== Mus musculus Ankrd22 (Ankyrin repeat domain-containing protein 22) [Q9D3J5] ==

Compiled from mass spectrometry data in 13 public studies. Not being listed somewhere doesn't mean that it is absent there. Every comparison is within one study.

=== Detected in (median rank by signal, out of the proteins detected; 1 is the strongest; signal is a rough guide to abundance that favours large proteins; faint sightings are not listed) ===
  Hoxb8-derived neutrophils | no. 1100 of 3900 (1 study)
  blood myeloid cells | no. 1900 of 6000 (1 study)
  lung neutrophils | no. 1800 of 4000 (2 studies, 1500 to 2200)
  synovial fluid cells | no. 2000 of 3100 (1 study)
  saliva | no. 1900 of 2700 (1 study)
  bone marrow neutrophils | no. 2400 of 4000 (3 studies, 1800 to 2700)
  colon epithelium (Mus musculus with Citrobacter rodentium) | no. 3500 of 6300 (1 study)
  colon epithelial cells | no. 4300 of 7700 (1 study)

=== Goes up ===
  isolated colonic epithelial cells of mice; epithelial Dhps deletion vs floxed control, both infected with Citrobacter rodentium: 3.6x (n=3)
  EpCAM+ colonic epithelial cells sorted from distal colon of C57BL/6 mice; wild-type C. rodentium-attached cells (6 dpi) vs uninfected: 2.3x (n=3)
  EpCAM+ colonic epithelial cells sorted from distal colon of C57BL/6 mice; CRM12 C. rodentium-attached cells (6 dpi) vs uninfected: 2.1x (n=3)
  neutrophils differentiated from mouse Hoxb8 cells for 4 days vs mouse Hoxb8 cell-derived progenitors, before differentiation; day 4 neutrophils vs day 0 progenitors, control cells: quantified only in d4 control (n=3)
  back skin of adult mice; imiquimod with vehicle gel vs vehicle gel only: 1.8x (n=6)